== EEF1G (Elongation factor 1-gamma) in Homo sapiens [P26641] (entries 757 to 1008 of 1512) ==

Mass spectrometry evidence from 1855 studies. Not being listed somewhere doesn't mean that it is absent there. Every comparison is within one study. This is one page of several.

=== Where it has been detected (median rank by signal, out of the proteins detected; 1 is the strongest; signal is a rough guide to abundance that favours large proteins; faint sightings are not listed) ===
• pleura [rank 420 of 5500 (1 study)]
• iPSC-derived neural stem cells (Homo sapiens with Dengue virus) [rank 220 of 1500 (1 study)]
• blood platelets [rank 290 of 2600 (4 studies, 180 to 610)]
• kidney cortex [rank 320 of 3100 (3 studies, 220 to 410)]
• primary hepatocytes [rank 400 of 4900 (3 studies, 330 to 450)]
• B cells [rank 310 of 2900 (3 studies, 200 to 850)]
• striatum [rank 170 of 840 (1 study)]
• CA1 region of hippocampus [rank 420 of 5300 (1 study)]
• pancreatic tumor stroma [rank 250 of 1900 (1 study)]
• B-ALL cells [rank 250 of 1800 (1 study)]
• SK-N-SH cells (Homo sapiens with Severe acute respiratory syndrome coronavirus 2) [rank 400 of 4600 (1 study)]
• urinary bladder [rank 320 of 3100 (2 studies, 190 to 460)]
• VL-17A cells [rank 460 of 6100 (1 study)]
• tonsil [rank 360 of 3600 (2 studies, 310 to 400)]
• skeletal muscle fibers [rank 280 of 2200 (7 studies, 190 to 550)]
• tumor-associated macrophages [rank 410 of 4700 (2 studies, 160 to 650)]
• skeletal muscle organoids [rank 180 of 920 (1 study)]
• temporal cortex [rank 420 of 4800 (2 studies, 350 to 480)]
• OV231 cells [rank 510 of 7200 (1 study)]
• amnion [rank 280 of 2100 (1 study)]
• anterior lens capsule [rank 450 of 5500 (1 study)]
• frontal cortex [rank 360 of 3500 (6 studies, 250 to 590)]
• premotor cortex [rank 370 of 3700 (1 study)]
• endometrium [rank 380 of 4000 (1 study)]
• iPSC-derived neural stem cells [rank 240 of 1500 (1 study)]
• carotid atherosclerotic plaque [rank 340 of 3000 (2 studies, 260 to 410)]
• iPSC-derived cardioids [rank 420 of 4600 (1 study)]
• cartilage [rank 160 of 620 (1 study)]
• skin [rank 260 of 1800 (15 studies, middle half 210 to 370)]
• ocular surface [rank 250 of 1600 (1 study)]
• olfactory bulb [rank 350 of 3000 (2 studies, 280 to 420)]
• ileum [rank 380 of 3500 (1 study)]
• prostate [rank 320 of 2500 (4 studies, 94 to 790)]
• lung [rank 360 of 3100 (11 studies, middle half 250 to 420)]
• arterial media [rank 170 of 670 (1 study)]
• small airway [rank 340 of 2600 (1 study)]
• AML cells [rank 500 of 5800 (4 studies, 140 to 1000)]
• breast [rank 310 of 2300 (6 studies, 260 to 380)]
• kidney organoids [rank 410 of 3800 (2 studies, 310 to 500)]
• urothelial tumoroids [rank 410 of 3800 (1 study)]
• high-grade glioma [rank 390 of 3500 (2 studies, 340 to 450)]
• lateral ganglionic eminence [rank 190 of 770 (1 study)]
• urothelial tumor cells [rank 420 of 3700 (1 study)]
• alveolar type 2 epithelial cells [rank 350 of 2600 (1 study)]
• medial ganglionic eminence [rank 190 of 760 (1 study)]
• breast lobules [rank 210 of 900 (1 study)]
• skeletal muscle [rank 320 of 2100 (17 studies, middle half 250 to 420)]
• medulla oblongata [rank 380 of 2900 (1 study)]
• hair shaft [rank 150 of 440 (2 studies, 88 to 210)]
• soleus muscle [rank 480 of 4700 (2 studies, 140 to 820)]
• sonicate fluid [rank 310 of 1900 (2 studies, 240 to 370)]
• epithelium overlying fibroblastic foci [rank 360 of 2500 (1 study)]
• white blood cells [rank 330 of 2100 (2 studies, 300 to 360)]
• placental villi [rank 410 of 3200 (1 study)]
• myospheres [rank 360 of 2500 (1 study)]
• dorsal subventricular zone [rank 200 of 770 (1 study)]
• skin mast cells [rank 400 of 2900 (1 study)]
• ovary [rank 440 of 3600 (2 studies, 420 to 460)]
• glomerulus [rank 300 of 1600 (6 studies, 150 to 390)]
• NCM460 cells [rank 280 of 1300 (1 study)]
• adrenal medulla [rank 370 of 2400 (1 study)]
• blood serum [rank 240 of 980 (2 studies, 91 to 380)]
• proximal tubular epithelial cells [rank 610 of 6400 (1 study)]
• vertebral bone marrow [rank 210 of 760 (1 study)]
• PEO1 cells [rank 600 of 6300 (1 study)]
• duodenum [rank 280 of 1300 (2 studies, 260 to 300)]
• HCT-15 cells [rank 590 of 5900 (2 studies, 110 to 1100)]
• MSTO-211H spheroids [rank 150 of 360 (1 study)]
• pancreatic stroma [rank 350 of 2000 (1 study)]
• skin-derived mast cells [rank 500 of 4100 (1 study)]
• sensorimotor cortex [rank 450 of 3200 (1 study)]
• kidney [rank 410 of 2700 (10 studies, middle half 350 to 460)]
• anus [rank 400 of 2600 (1 study)]
• gingival crevicular fluid [rank 240 of 880 (1 study)]
• placenta [rank 320 of 1600 (3 studies, 120 to 350)]
• adipose tissue mast cells [rank 430 of 3000 (1 study)]
• spleen [rank 460 of 3200 (1 study)]
• internal thoracic artery endothelial cells [rank 440 of 3000 (1 study)]
• left atrium [rank 590 of 5300 (1 study)]
• semen [rank 290 of 1300 (2 studies, 160 to 420)]
• bile duct [rank 430 of 2800 (2 studies, 380 to 480)]
• intracellular in epithelial cells (Pseudomonas aeruginosa with Homo sapiens) [rank 530 of 4200 (1 study)]
• carotid artery [rank 380 of 2200 (1 study)]
• neutrophils [rank 450 of 2900 (5 studies, 220 to 1100)]
• left ventricle myocardium [rank 440 of 2700 (2 studies, 350 to 520)]
• dermis [rank 420 of 2500 (2 studies, 340 to 490)]
• brainstem [rank 530 of 4000 (1 study)]
• right ventricle myocardium [rank 430 of 2600 (1 study)]
• cervix [rank 180 of 460 (1 study)]
• visceral adipose tissue [rank 400 of 2300 (3 studies, 390 to 490)]
• thrombus [rank 360 of 1800 (2 studies, 250 to 460)]
• subcutaneous adipose tissue [rank 470 of 3100 (4 studies, 370 to 700)]
• lung airway cells [rank 330 of 1500 (1 study)]
• hippocampus [rank 550 of 4100 (4 studies, 430 to 660)]
• brain capillary [rank 170 of 390 (1 study)]
• dorsolateral prefrontal cortex [rank 460 of 2800 (1 study)]
• ileal surface epithelium [rank 280 of 1100 (1 study)]
• colon submucosa/wall [rank 480 of 3000 (1 study)]
• amygdala [rank 360 of 1700 (1 study)]
• infrarenal aorta [rank 430 of 2300 (1 study)]
• right atrial appendage [rank 560 of 3900 (1 study)]
• middle temporal gyrus [rank 500 of 3200 (1 study)]
• myocardium [rank 470 of 2800 (1 study)]
• uterine fluid [rank 440 of 2400 (1 study)]
• left ventricle [rank 630 of 5000 (5 studies, 430 to 940)]
• brain parenchyma [rank 210 of 570 (1 study)]
• aortic valve [rank 550 of 3800 (1 study)]
• temporal artery [rank 580 of 4200 (1 study)]
• kidney tubulointerstitium [rank 750 of 6800 (1 study)]
• right atrium [rank 660 of 5200 (2 studies, 660 to 670)]
• cerebellar cortex [rank 310 of 1100 (2 studies, 160 to 470)]
• iris [rank 490 of 2800 (1 study)]
• occipital cortex [rank 580 of 3800 (1 study)]
• cerebral arteries [rank 190 of 430 (1 study)]
• occipital artery [rank 610 of 4200 (1 study)]
• tear fluid [rank 490 of 2700 (6 studies, 170 to 640)]
• NCI-H929 cells [rank 870 of 8500 (1 study)]
• iPSC-derived neural stem cells (Homo sapiens with Zika virus) [rank 370 of 1500 (1 study)]
• prefrontal cortex [rank 380 of 1600 (3 studies, 240 to 680)]
• type 2 skeletal muscle fibers [rank 420 of 1900 (1 study)]
• bile [rank 440 of 2000 (2 studies, 380 to 490)]
• alveoli [rank 360 of 1400 (1 study)]
• sputum [rank 420 of 1800 (3 studies, 320 to 540)]
• leukocytes [rank 290 of 880 (1 study)]
• placental villi (Homo sapiens with Zika virus) [rank 570 of 3200 (1 study)]
• bone marrow-derived mesenchymal stromal cells [rank 260 of 650 (1 study)]
• parietal cortex [rank 610 of 3700 (1 study)]
• heart [rank 540 of 2800 (5 studies, 360 to 630)]
• mitral valve [rank 560 of 3000 (1 study)]
• saliva [rank 290 of 790 (7 studies, 140 to 560)]
• heart left ventricle [rank 580 of 3100 (5 studies, 380 to 1300)]
• lung fibroblasts on scaffold [rank 210 of 390 (1 study)]
• type 1 skeletal muscle fibers [rank 460 of 1900 (1 study)]
• outer annulus fibrosus [rank 420 of 1500 (1 study)]
• NP/inner annulus fibrosus [rank 340 of 990 (1 study)]
• left atrial appendage [rank 510 of 2200 (1 study)]
• cerebellum [rank 670 of 3700 (5 studies, 320 to 760)]
• umbilical artery [rank 250 of 500 (1 study)]
• tubulointerstitium [rank 400 of 1300 (1 study)]
• synovial membrane [rank 930 of 7000 (1 study)]
• bronchoalveolar lavage fluid [rank 490 of 1900 (4 studies, 320 to 880)]
• meningioma [rank 370 of 1100 (3 studies, 140 to 390)]
• meninges [rank 610 of 2800 (2 studies, 180 to 1000)]
• follicular fluid [rank 360 of 980 (1 study)]
• interventricular septum [rank 860 of 5400 (1 study)]
• sural nerve [rank 360 of 920 (1 study)]
• lymph node [rank 520 of 2000 (1 study)]
• femoral artery [rank 710 of 3600 (1 study)]
• muscle-tendon tissue [rank 640 of 3000 (1 study)]
• epiretinal membrane [rank 400 of 1200 (1 study)]
• uterosacral ligament [rank 350 of 870 (1 study)]
• HCA2 fibroblasts [rank 530 of 2000 (1 study)]
• mural thrombus [rank 500 of 1700 (1 study)]
• trigeminal ganglion [rank 570 of 2300 (1 study)]
• abdominal aorta [rank 290 of 600 (1 study)]
• saliva (microbial community with Homo sapiens) [rank 410 of 1100 (1 study)]
• temporal lobe [rank 760 of 3800 (1 study)]
• medulla-derived Silk-Ovarioids [rank 300 of 580 (1 study)]
• intervertebral disc [rank 460 of 1400 (1 study)]
• vestibular schwannoma [rank 290 of 530 (1 study)]
• white matter [rank 580 of 2000 (6 studies, 390 to 750)]
• cortex-derived Silk-Ovarioids [rank 310 of 580 (1 study)]
• thyroid [rank 580 of 1900 (3 studies, 280 to 640)]
• tear fluid and conjunctival cells [rank 450 of 1100 (1 study)]
• inner annulus fibrosus [rank 430 of 970 (1 study)]
• amniotic fluid cells [rank 610 of 1800 (3 studies, 350 to 830)]
• wound fluid [rank 410 of 750 (1 study)]
• drain fluid [rank 600 of 1500 (1 study)]
• intestine [rank 760 of 2400 (2 studies, 180 to 1300)]
• dental pulp [rank 460 of 870 (1 study)]
• dermal interstitial fluid [rank 570 of 1300 (1 study)]
• surgical drain fluid [rank 680 of 1700 (1 study)]
• appendix [rank 740 of 2000 (1 study)]
• seminal vesicle [rank 700 of 1800 (1 study)]
• neural retina [rank 470 of 810 (1 study)]
• small intestine epithelium [rank 500 of 890 (1 study)]
• dental plaque (microbial community with Homo sapiens) [rank 850 of 2500 (1 study)]
• mammary gland [rank 530 of 950 (1 study)]
• motor cortex [rank 980 of 3000 (1 study)]
• MCF7-TR cells [rank 680 of 1300 (1 study)]
• urine [rank 910 of 2100 (2 studies, 470 to 1400)]
• nucleus pulposus [rank 570 of 830 (1 study)]
• blood [rank 1200 of 3400 (1 study)]
• lens [rank 640 of 980 (1 study)]
• lymph node perfusate [rank 830 of 1500 (1 study)]
• infected red blood cells (Plasmodium falciparum with Homo sapiens) [rank 960 of 1900 (1 study)]
• mammary xenograft tumor (Homo sapiens with Mus musculus) [rank 2200 of 8100 (1 study)]
• telencephalic organoids [rank 3300 of 5900 (1 study)]

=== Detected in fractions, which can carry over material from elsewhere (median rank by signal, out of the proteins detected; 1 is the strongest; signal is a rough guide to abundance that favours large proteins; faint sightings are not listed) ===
• HT-1197 cells, amyloid fraction [rank 6 of 1500 (1 study)]
• RT4 cells, amyloid fraction [rank 6 of 1300 (1 study)]
• HEK293F cells, cytosol [rank 15 of 2900 (1 study)]
• IMR-90 cells, soluble fraction [rank 26 of 7100 (1 study)]
• HL-60 cells, nucleus [rank 17 of 1900 (1 study)]
• HEK293F cells, cytoplasm [rank 35 of 5700 (1 study)]
• glioblastoma cells, mitochondria-associated membranes [rank 46 of 7500 (1 study)]
• C-33 A cells, cytoplasm [rank 26 of 2300 (1 study)]
• HEK293 cells, soluble fraction [rank 43 of 4300 (1 study)]
• HEK293F cells, microsomes [rank 41 of 3500 (1 study)]
• HEK293T cells, lysosomes [rank 37 of 2700 (1 study)]
• T128 cells, cell surface [rank 39 of 2800 (1 study)]
• U2OS cells, mitochondria [rank 36 of 2100 (1 study)]
• MEG-01 cells, secretome [rank 39 of 2300 (1 study)]
• NCI-H358 cells in decellularized lung scaffold, extracellular matrix extract (Homo sapiens with Rattus norvegicus) [rank 44 of 3000 (1 study)]
• DiFi cells, extracellular nanoparticles [rank 31 of 1300 (1 study)]
• SHEP21N cells, membranes [rank 49 of 3200 (1 study)]
• BLaER1 cells, chromatin [rank 62 of 4800 (1 study)]
• KG-1a cells, SMA-resistant membranes [rank 47 of 2700 (1 study)]
• Expi293F cells, extracellular vesicles [rank 49 of 2900 (1 study)]
• K562 cells, NP-40-soluble fraction [rank 69 of 5400 (1 study)]
• HIPEC cells, extracellular vesicles (Homo sapiens with Human betaherpesvirus 5) [rank 45 of 2300 (1 study)]
• HEK293 cells, cytosol [rank 58 of 3500 (1 study)]
• MHCC97L cells, extracellular vesicles [rank 39 of 1500 (1 study)]
• fibroblasts, organelles (Homo sapiens with Murine respirovirus) [rank 84 of 6700 (1 study)]
• foreskin fibroblasts, cytoplasm [rank 81 of 5900 (1 study)]
• Huh7 cells, cytoplasm [rank 81 of 5700 (1 study)]
• fibroblasts, organelles [rank 88 of 6700 (1 study)]
• 16HBE14o- cells, extracellular vesicles [rank 32 of 830 (1 study)]
• MDA-MB-231 cells, mitochondria [rank 51 of 2100 (1 study)]
• apoptotic bodies, extracellular vesicles [rank 53 of 2200 (1 study)]
• MCF7 cells, nucleus [rank 36 of 980 (1 study)]
• HCT116 cells, cytoplasm [rank 63 of 3000 (2 studies, 54 to 72)]
• pancreatic cancer cell lines, culture medium [rank 63 of 2900 (2 studies, 58 to 68)]
• HD-MB03 cells, nucleus [rank 55 of 2200 (1 study)]
• BEAS-2B cells, nucleus [rank 71 of 3600 (1 study)]
• H1975 cells, culture medium [rank 41 of 1200 (1 study)]
• substantia nigra pars compacta, neuromelanin granules [rank 41 of 1200 (1 study)]
• SK-BR-3 cells, membranes [rank 61 of 2500 (1 study)]
• LNCaP cells, extracellular vesicles [rank 77 of 3800 (1 study)]
• 16HBE14o- cells, microvesicles (Homo sapiens with Mycobacteroides abscessus) [rank 90 of 4500 (1 study)]
• MDA-MB-468 cells, culture medium [rank 66 of 2400 (1 study)]
• KM12L4a cells, culture medium [rank 71 of 2700 (1 study)]
• HEK293T cells, FUS droplets [rank 66 of 2400 (1 study)]
• breast cancer bone metastatic cells, Dact1 condensates [rank 45 of 1100 (1 study)]
• MDA-MB-231 cells, cytosol [rank 89 of 4200 (1 study)]
• engineered vascular tissue, soluble extract [rank 120 of 8100 (1 study)]
• MHCCLM3 cells, extracellular vesicles [rank 54 of 1500 (1 study)]
• 16HBE14o- cells, microvesicles [rank 87 of 3800 (1 study)]
• HIPEC cells, extracellular vesicles [rank 68 of 2200 (1 study)]
• pancreatic cancer cell lines, cell surface [rank 86 of 3600 (1 study)]
• SiHa cells, cytoplasm [rank 67 of 2200 (1 study)]
• HUVEC, culture medium [rank 81 of 3100 (1 study)]
• MIA PaCa-2 cells, membranes [rank 70 of 2300 (1 study)]
• PNT2 cells, membranes [rank 83 of 3000 (1 study)]
• MDS-L cells, nucleus [rank 75 of 2400 (1 study)]
• MCF7 cells, membrane and organelle fraction [rank 66 of 1800 (1 study)]
• K562 cells, lysosomal insoluble fraction [rank 94 of 3600 (1 study)]
• pancreatic cancer cell lines, nucleus [rank 84 of 2800 (1 study)]
• LAPC-4 cells, extracellular vesicles [rank 120 of 5600 (1 study)]
• lung cancer cell lines, culture medium [rank 100 of 4100 (1 study)]
• HCT116 cells, nucleus [rank 90 of 3100 (4 studies, 73 to 350)]
• A431 cells, culture medium [rank 55 of 1100 (1 study)]
• PANC-1 cells, extracellular vesicles [rank 83 of 2500 (1 study)]